# Protein RecA (recA), Francisella tularensis

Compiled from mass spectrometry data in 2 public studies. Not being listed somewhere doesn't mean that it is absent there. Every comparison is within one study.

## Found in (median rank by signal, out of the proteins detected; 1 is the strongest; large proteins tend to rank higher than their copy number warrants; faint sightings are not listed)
• cultured cells	no. 390 of 1300 (1 study)

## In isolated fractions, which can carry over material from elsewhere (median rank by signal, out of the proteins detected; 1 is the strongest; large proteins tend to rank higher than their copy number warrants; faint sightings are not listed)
• cultured cells, membranes	no. 200 of 1100 (1 study)

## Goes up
• lpxD1 null mutant vs wild type, both at 21 °C, in membrane-enriched fraction of Francisella tularensis subsp. novicida U112 cultures: 1.6x (n=3)